# TG 55:9

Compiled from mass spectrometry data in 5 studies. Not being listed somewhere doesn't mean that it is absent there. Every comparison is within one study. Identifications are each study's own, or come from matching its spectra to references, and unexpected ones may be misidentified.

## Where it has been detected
• blood plasma (Homo sapiens); 2 studies
• blood serum (Homo sapiens); 1 study
• kidney (Mus musculus); 1 study
• liver (Mus musculus); 1 study
• liver tumor (Mus musculus); 1 study

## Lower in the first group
• plasma of obese postmenopausal breast cancer survivors on the South Beach diet weight-loss program; 1 month vs baseline on the South Beach diet: 1.9-fold (n=10)